# His6-MtrI affinity pull-down versus empty-vector control in methanol-grown Methanosarcina mazei

MtrI is a small protein, under 100 amino acids, newly found in the methanogenic archaeon Methanosarcina mazei. It binds the membrane-bound, sodium-pumping methyltransferase (Mtr) complex, which transfers a methyl group from tetrahydromethanopterin to coenzyme M. Here His6-tagged MtrI was expressed from a plasmid in cells grown on methanol, and detergent-solubilised extracts were purified on Ni-NTA under aerobic conditions. Cells carrying the empty plasmid served as the control. The study reports that MtrI binding to Mtr depends on oxygen exposure and on the oxidised state of the cobamide cofactor.

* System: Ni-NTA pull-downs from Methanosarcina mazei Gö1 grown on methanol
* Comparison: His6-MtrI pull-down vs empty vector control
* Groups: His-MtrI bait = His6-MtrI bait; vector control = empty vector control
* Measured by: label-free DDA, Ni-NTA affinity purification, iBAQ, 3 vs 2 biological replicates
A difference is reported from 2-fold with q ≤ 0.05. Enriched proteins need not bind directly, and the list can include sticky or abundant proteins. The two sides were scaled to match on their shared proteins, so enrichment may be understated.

Of 838 proteins compared, 57 were enriched.

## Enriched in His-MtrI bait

| gene name | protein name | fold change | q |
| --- | --- | --- | --- |
| MM_2401 | Conserved protein | 350× | 0.0003 |
| mtrB | Tetrahydromethanopterin S-methyltransferase subunit B | 300× | 0.0004 |
| mtrC | Tetrahydromethanopterin S-methyltransferase subunit C | 160× | 0.0003 |
| mtrG | Tetrahydromethanopterin S-methyltransferase subunit G | 160× | 0.001 |
| mtrE | Tetrahydromethanopterin S-methyltransferase subunit E | 130× | 0.0003 |
| mtrA | Tetrahydromethanopterin S-methyltransferase subunit A | 85× | 0.0003 |
| mtrH | Tetrahydromethanopterin S-methyltransferase subunit H | 32× | 0.0003 |
| ilvE | Branched-chain-amino-acid aminotransferase | 18× | 0.02 |
| MM_0563 | CRISPR-associated protein Csh2 | 15× | 0.02 |
| MM_1986 | Putative regulatory protein | 15× | 0.002 |
| fpoD | F(420)H(2) dehydrogenase subunit D | 11× | 0.003 |
| MM_1883 | Conserved protein | 11× | 0.02 |
| MM_1528 | aconitate hydratase | 8.5× | 0.04 |
| MM_1142 | Glycosyltransferase | 8.2× | 0.02 |
| MM_1366 | Ribonucleoside-triphosphate reductase activating enzyme | 6.5× | 0.04 |
| MM_2649 | LL-diaminopimelate aminotransferase | 6.5× | 0.04 |
| MM_3346 | Uncharacterized protein | 6.3× | 0.03 |
| fpoB | F(420)H(2) dehydrogenase subunit B | 6× | 0.003 |
| MM_2468 | Metallo cofactor biosynthesis protein | 5.6× | 0.05 |
| MM_2043 | DUF5591 domain-containing protein | 5.5× | 0.04 |
| fpoI | F(420)H(2) dehydrogenase subunit I | 5.4× | 0.006 |
| argF | Ornithine carbamoyltransferase | 5.3× | 0.03 |
| MM_3198 | Xaa-Pro dipeptidyl-peptidase-like domain-containing protein | 4.9× | 0.01 |
| MM_1412 | Uncharacterized protein | 4.8× | 0.004 |
| mtxA | Putative methyltransferase Mtx subunit A | 4.7× | 0.03 |
| nirJ | Heme biosynthesis protein | 4.2× | 0.05 |
| MM_2703 | Type I restriction-modification system specificity subunit | 4× | 0.03 |
| MM_2037 | Conserved protein | 4× | 0.02 |
| MM_2740 | site-specific DNA-methyltransferase (adenine-specific) | 3.9× | 0.02 |
| MM_0756 | 6-pyruvoyltetrahydropterin synthase | 3.8× | 0.03 |
| MM_0133 | Cysteate synthase | 3.8× | 0.01 |
| psmA | Proteasome subunit alpha | 3.8× | 0.03 |
| mfnB | (5-formylfuran-3-yl)methyl phosphate synthase | 3.6× | 0.05 |
| MM_1048 | D-alanine-D-alanine ligase related protein | 3.5× | 0.04 |
| MM_1851 | DUS-like FMN-binding domain-containing protein | 3.4× | 0.01 |
| MM_1172 | UDP-N-acetyl-D-mannosamine dehydrogenase | 3.3× | 0.04 |
| MM_1625 | Conserved protein | 3.2× | 0.01 |
| MM_0462 | Putative ABC transporter ATP-binding protein MM_0462 | 3.2× | 0.04 |
| MM_1525 | Phosphomevalonate dehydratase large subunit | 3.1× | 0.04 |
| cofH2 | 5-amino-6-(D-ribitylamino)uracil--L-tyrosine 4-hydroxyphenyl transferase 2 | 3.1× | 0.04 |
| MM_1981 | Tungsten formylmethanofuran dehydrogenase, subunit D | 3.1× | 0.04 |
| MM_2576 | Ferrous iron transport protein B | 3.1× | 0.008 |
| MM_0948 | histidine kinase | 3.1× | 0.05 |
| MM_0857 | Conserved protein | 3.1× | 0.04 |
| iorA | Indolepyruvate oxidoreductase subunit IorA | 3× | 0.04 |
| MM_2217 | Conserved protein | 2.9× | 0.03 |
| MM_0767 | Conserved protein | 2.9× | 0.04 |
| leuD | 3-isopropylmalate dehydratase small subunit | 2.9× | 0.04 |
| mtd | F420-dependent methylenetetrahydromethanopterin dehydrogenase | 2.9× | 0.04 |
| MM_2704 | site-specific DNA-methyltransferase (adenine-specific) | 2.8× | 0.04 |
| MM_0985 | Conserved protein | 2.8× | 0.04 |
| MM_1139 | Dolichyl-phosphate mannose synthase related protein | 2.8× | 0.04 |
| fpoF | F(420)H(2) dehydrogenase subunit F | 2.7× | 0.04 |
| MM_2789 | TiaS-like TCKD domain-containing protein | 2.5× | 0.04 |
| vhtG | F420 non-reducing hydrogenase II small subunit | 2.3× | 0.04 |
| eche | Ech Hydrogenase, Subunit | 2.1× | 0.05 |
| gap | Glyceraldehyde-3-phosphate dehydrogenase | 2.1× | 0.04 |

The most enriched proteins include six Mtr subunits (MtrA, B, C, E, G and H), which confirms that MtrI co-purifies with the Mtr complex. Several subunits of the membrane-bound F420H2 dehydrogenase (FpoB, FpoD, FpoI) are also moderately enriched. These may be a second membrane complex carried along in the detergent extract rather than direct MtrI partners.